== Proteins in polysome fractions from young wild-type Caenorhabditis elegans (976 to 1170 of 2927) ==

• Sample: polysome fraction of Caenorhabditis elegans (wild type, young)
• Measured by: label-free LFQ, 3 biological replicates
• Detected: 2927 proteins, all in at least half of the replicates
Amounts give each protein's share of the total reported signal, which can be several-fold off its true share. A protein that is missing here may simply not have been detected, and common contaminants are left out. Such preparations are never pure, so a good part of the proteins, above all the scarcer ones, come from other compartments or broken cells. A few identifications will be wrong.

gene,name,abundance (ppm),found in
tln-1,FERM domain-containing protein,75,3/3
CELE_T20D3.6,HIG1 domain-containing protein,75,3/3
hrpa-1,Heterogeneous nuclear ribonucleoprotein A1,75,3/3
dct-18,"DAF-16/FOXO Controlled, germline Tumor affecting",75,3/3
ifa-1,Intermediate filament protein ifa-1,75,3/3
nsf-1,Vesicle-fusing ATPase,74,3/3
ndub-5,"NADH dehydrogenase [ubiquinone] 1 beta subcomplex subunit 5, mitochondrial",74,3/3
rde-12,DEAD-box ATP-dependent RNA helicase rde-12,74,3/3
lro-1,Lysosome-Related Organelle protein,74,3/3
vem-1,Protein vem-1,74,3/3
kcc-1,K+/Cl-Cotransporter,74,3/3
dhs-30,Rhodanese domain-containing protein,74,3/3
mct-4,Major facilitator superfamily (MFS) profile domain-containing protein,74,3/3
slc-25a10,Mitochondrial dicarboxylate carrier,74,3/3
imph-1,K Homology domain-containing protein,74,3/3
cdr-2,CaDmium Responsive,73,3/3
mrpl-9,Large ribosomal subunit protein bL9m,73,3/3
alh-13,Probable delta-1-pyrroline-5-carboxylate synthase,72,3/3
tag-10,DPPIV_N domain-containing protein,72,3/3
eif-1,SUI1 domain-containing protein,72,3/3
gpx-2,Glutathione peroxidase 2,72,3/3
rrp-1,Ribosomal RNA processing protein 1 homolog,72,3/3
ran-1,GTP-binding nuclear protein ran-1,72,3/3
ddx-27,RNA helicase,72,3/3
CELE_F32D8.5,"Transmembrane protein 70 homolog, mitochondrial",72,3/3
ttr-51,Transthyretin-like family protein,72,3/3
mrpl-49,Large ribosomal subunit protein mL49,72,3/3
nmt-1,Probable glycylpeptide N-tetradecanoyltransferase,72,3/3
C02D5.4,Glutathione S-transferase omega,72,3/3
eif-3.G,Eukaryotic translation initiation factor 3 subunit G,71,3/3
vwa-8,VWFA domain-containing protein,71,3/3
hsp-12.2,Heat shock protein Hsp-12.2,71,3/3
F45G2.8,Mitochondrial import inner membrane translocase subunit tim-16,71,3/3
mrpl-28,Large ribosomal subunit protein bL28m,71,3/3
glh-4,ATP-dependent RNA helicase glh-4,71,3/3
cpz-2,cathepsin X,71,3/3
C44B7.5,Uncharacterized protein C44B7.5,71,3/3
CELE_Y54F10AR.1,Phosphatidylinositol transfer protein N-terminal domain-containing protein,71,3/3
B0495.7,Putative endoplasmic reticulum metallopeptidase 1-A,71,3/3
folt-2,Folate-like transporter 2,71,3/3
spcs-1,Signal peptidase complex subunit 1,71,3/3
rsl-24D1,Probable ribosome biogenesis protein RLP24,71,3/3
CELE_F59B1.2,Secreted protein,71,3/3
ppgn-1,AAA+ ATPase domain-containing protein,70,3/3
CELE_K05C4.5,WD_REPEATS_REGION domain-containing protein,70,3/3
rpn-9,26S proteasome non-ATPase regulatory subunit 13,70,3/3
CELE_Y54E5A.5,Polysaccharide biosynthesis domain-containing protein,70,3/3
cysl-2,Bifunctional L-3-cyanoalanine synthase/cysteine synthase,69,3/3
grd-14,GRounDhog (Hedgehog-like family),69,3/3
sars-1,"Probable serine--tRNA ligase, cytoplasmic",69,3/3
ruvb-1,RuvB-like 1,69,3/3
mig-6,Papilin,69,3/3
cey-1,CSD domain-containing protein,69,3/3
syx-7,t-SNARE coiled-coil homology domain-containing protein,69,3/3
kin-2,cAMP-dependent protein kinase regulatory subunit,69,3/3
pqn-87,MATH domain-containing protein,69,3/3
sel-1,S5 DRBM domain-containing protein,69,3/3
CELE_ZC373.2,Secreted protein,69,3/3
prp-6,Pre-mRNA-processing factor 6,68,3/3
ppm-1.G,Protein phosphatase ppm-1.G,68,3/3
rab-6.2,Ras-related protein rab-6.2,68,3/3
mca-2,Calcium-transporting ATPase,68,3/3
dnpp-1,Aspartyl aminopeptidase,68,3/3
cap-1,F-actin-capping protein subunit alpha,68,3/3
CELE_F55F8.2,ATP-dependent RNA helicase,68,3/3
hsp-25,SHSP domain-containing protein,68,3/3
tag-18,Uncharacterized protein,67,3/3
mup-4,Transmembrane matrix receptor MUP-4,67,3/3
mrpl-50,Large ribosomal subunit protein mL50,67,3/3
pat-10,EF-hand domain-containing protein,67,3/3
gly-3,Polypeptide N-acetylgalactosaminyltransferase 3,67,3/3
mrpl-53,"Mitochondrial Ribosomal Protein, Large",67,3/3
gld-2,Poly(A) RNA polymerase gld-2,67,3/3
ddl-3,TPR_REGION domain-containing protein,67,3/3
rab-10,Ras-related protein Rab-10,67,3/3
CELE_F42H11.1,Collagen triple helix repeat protein,67,3/3
mrp-5,Multidrug resistance-associated protein 5,66,3/3
elo-6,Long chain fatty acid elongase 6,66,3/3
rbm-34,RRM domain-containing protein,66,3/3
CELE_Y53G8AR.9,C3H1-type domain-containing protein,66,3/3
C05C12.5,Phosphoprotein,66,3/3
pmt-1,Phosphoethanolamine N-methyltransferase 1,66,3/3
alh-3,10-formyltetrahydrofolate dehydrogenase,66,3/3
F09E5.3,Putative deoxyribose-phosphate aldolase,66,3/3
pbs-6,Proteasome subunit beta type-1,66,3/3
ifa-3,Intermediate filament protein ifa-3,66,3/3
aman-2,Alpha-mannosidase,66,3/3
rnp-4,RNA-binding protein rnp-4,66,3/3
tsfm-1,"Elongation factor Ts, mitochondrial",66,3/3
sar-1,Small COPII coat GTPase SAR1,65,3/3
nol-16,Nucleolar protein 16,65,3/3
nex-2,Annexin,65,3/3
tin-44,Probable mitochondrial import inner membrane translocase subunit tin-44,65,3/3
mct-6,Major facilitator superfamily (MFS) profile domain-containing protein,65,3/3
CELE_F10E7.5,Ribosome assembly factor mrt4,65,3/3
K05C4.2,Protein jagunal homolog,64,3/3
smc-3,Structural maintenance of chromosomes protein 3,64,3/3
sel-9,Suppressor/enhancer of lin-12 protein 9,64,3/3
pas-2,Proteasome subunit alpha type-2,64,3/3
pgm-3,Phosphoacetylglucosamine mutase,64,3/3
mcm-6,DNA replication licensing factor mcm-6,64,3/3
sqv-4,UDP-glucose 6-dehydrogenase,63,3/3
CELE_M70.3,Domain of unknown function WSN domain-containing protein,63,3/3
cdc-42,Cell division control protein 42 homolog,63,3/3
pas-7,Proteasome subunit alpha type-3,63,3/3
Y92H12BL.1,Threonylcarbamoyladenosine tRNA methylthiotransferase,63,3/3
nova-1,K Homology domain-containing protein,63,3/3
CELE_D2092.4,Thioredoxin domain-containing protein,62,3/3
gale-1,UDP-glucose 4-epimerase,62,3/3
ced-7,ABC transporter ced-7,62,3/3
pah-1,Phenylalanine-4-hydroxylase,62,3/3
acdh-3,"Short/branched chain specific acyl-CoA dehydrogenase, mitochondrial",62,3/3
atn-1,"Alpha-actinin, sarcomeric",62,3/3
ifb-2,Intermediate filament protein ifb-2,62,3/3
mrpl-16,Large ribosomal subunit protein uL16m,62,3/3
acds-10,Acyl-CoA dehydrogenase family member 11,62,3/3
CELE_H28G03.2,WW domain-binding protein 11,62,2/3
prdh-1,"Proline dehydrogenase 1, mitochondrial",61,3/3
snap-1,Alpha-soluble NSF attachment protein,61,3/3
asna-1,ATPase asna-1,61,3/3
utp-20,DRIM domain-containing protein,61,3/3
ife-3,Eukaryotic translation initiation factor 4E-3,61,3/3
wars-1,"Tryptophan--tRNA ligase, cytoplasmic",61,3/3
let-92,Serine/threonine-protein phosphatase 2A catalytic subunit,61,3/3
coa-3,Cytochrome c oxidase assembly factor 3,61,3/3
alp-1,PDZ and LIM domain protein Zasp,61,3/3
sod-2/sod-3,"Superoxide dismutase [Mn] 1, mitochondrial",61,3/3
mlp-1,Cysteine-rich protein 1,60,3/3
dylt-1,DYnein Light chain (Tctex type),60,3/3
CELE_ZK1058.9,Uncharacterized protein,60,3/3
fkb-1,Peptidyl-prolyl cis-trans isomerase,60,3/3
col-119,Nematode cuticle collagen N-terminal domain-containing protein,60,3/3
arl-8,ADP-ribosylation factor-like protein 8B,60,3/3
mans-2,"Mannosyl-oligosaccharide 1,2-alpha-mannosidase mans-2",60,3/3
cest-25,Carboxylesterase type B domain-containing protein,60,3/3
B0395.3,Choline/carnitine acyltransferase domain-containing protein,60,3/3
dhrs-4,Dehydrogenase/reductase SDR family member 4,60,3/3
acl-1,Putative 1-acyl-sn-glycerol-3-phosphate acyltransferase acl-1,60,3/3
adh-5,Alcohol dehydrogenase class-3,60,3/3
stt-3,Dolichyl-diphosphooligosaccharide--protein glycosyltransferase subunit stt-3,60,3/3
rhr-1,Ammonium transporter AmtB-like domain-containing protein,60,3/3
F44B9.8,Probable replication factor C subunit 5,60,3/3
stam-1,Signal transducing adapter molecule 1,60,3/3
tin-9.2,Mitochondrial import inner membrane translocase subunit Tim10B,60,3/3
coq-8,"Atypical kinase coq-8, mitochondrial",59,3/3
idhg-2,Isocitrate dehydrogenase,59,3/3
hsp-17,SHSP domain-containing protein,59,3/3
fgt-1,Facilitated glucose transporter protein 1,59,3/3
CELE_R07E5.7,Uncharacterized protein,59,3/3
mag-1,Protein mago nashi homolog,59,3/3
algn-5,dolichyl-phosphate beta-glucosyltransferase,59,3/3
stdh-1,Putative steroid dehydrogenase 1,59,3/3
Q9TYY8,Ubiquitin carboxyl-terminal hydrolase,59,3/3
col-122,Nematode cuticle collagen N-terminal domain-containing protein,59,3/3
ugt-58,Putative UDP-glucuronosyltransferase ugt-58,58,3/3
aagr-2,P-type domain-containing protein,58,3/3
gldi-11,SURF6 homolog gldi-11,58,3/3
C14F11.4,AIP3 domain-containing protein,58,3/3
rml-1,UTP--glucose-1-phosphate uridylyltransferase,58,3/3
ugt-46,Putative UDP-glucuronosyltransferase ugt-46,58,3/3
eef-1B.1,Probable elongation factor 1-beta/1-delta 1,58,3/3
tat-5,Probable phospholipid-transporting ATPase tat-5,58,3/3
mogs-1,Mannosyl-oligosaccharide glucosidase,58,3/3
hum-5,Myosin IA,58,3/3
czw-1,Centromere/kinetochore protein zw10 homolog,58,3/3
let-2,Collagen alpha-2(IV) chain,58,3/3
C03C11.1,Collagen triple helix repeat protein,57,3/3
CELE_H05C05.1,RRM domain-containing protein,57,3/3
CELE_F44E7.4,Insulin-degrading enzyme,57,3/3
srp-7,Serine or cysteine protease inhibitor,57,3/3
nrfl-1,Na(+)/H(+) exchange regulatory cofactor-like protein nrfl-1,57,3/3
acly-1,Probable ATP-citrate synthase,57,3/3
cls-2,Protein CLASP-2,57,3/3
glb-1,Globin-like protein,57,3/3
gars-1,Glycine--tRNA ligase,57,3/3
tmed-1,GOLD domain-containing protein,57,3/3
ttr-18,Transthyretin-like family protein,57,3/3
ptc-1,Protein patched homolog 1,56,3/3
T22D1.3,Inosine-5'-monophosphate dehydrogenase,56,3/3
egg-6,Leucine-rich repeat-containing protein egg-6,56,3/3
ech-4,"Delta(3),Delta(2)-enoyl-CoA isomerase",56,3/3
Q17686,Aminoacylase-1,56,3/3
CELE_ZK909.3,"Guanosine-3',5'-bis(diphosphate) 3'-pyrophosphohydrolase MESH1",56,3/3
got-1.2,"Aspartate aminotransferase, cytoplasmic",56,3/3
rnst-2,Ribonuclease T2 protein rnst-2,56,3/3
cpi-2,Cystatin cpi-2,56,3/3
CELE_F23D12.11,GLOBIN domain-containing protein,55,3/3
ufm-1,Ubiquitin-fold modifier 1,55,3/3
sgt-1,SGTA homodimerisation domain-containing protein,55,3/3
ctsa-3.1,Serine carboxypeptidase ctsa-3.1,55,3/3
sfxn-5,Sideroflexin-5,55,3/3
wdr-46,WD repeat-containing protein 46,55,3/3
glrx-21,Glutaredoxin domain-containing protein,55,3/3
CELE_T20F10.2,Leucine zipper protein 1,55,3/3
cdkr-3,CDK5RAP3 protein homolog,55,3/3